== Bordetella pertussis BP1728 (Glutaredoxin) ==

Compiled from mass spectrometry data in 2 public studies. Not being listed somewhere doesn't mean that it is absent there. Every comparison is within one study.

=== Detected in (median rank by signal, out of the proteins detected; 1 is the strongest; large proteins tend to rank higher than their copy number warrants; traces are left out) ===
cultured cells — no. 860 of 1700 (2 studies, 460 to 1300)

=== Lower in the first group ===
iron-depleted vs iron-replete medium, wild type — Bordetella pertussis Tohama I cultured in Steiner-Scholte medium — 18x (n=4)
iron-depleted vs iron-replete medium, hfq mutant — Bordetella pertussis Tohama I cultured in Steiner-Scholte medium — 8.6x (n=4)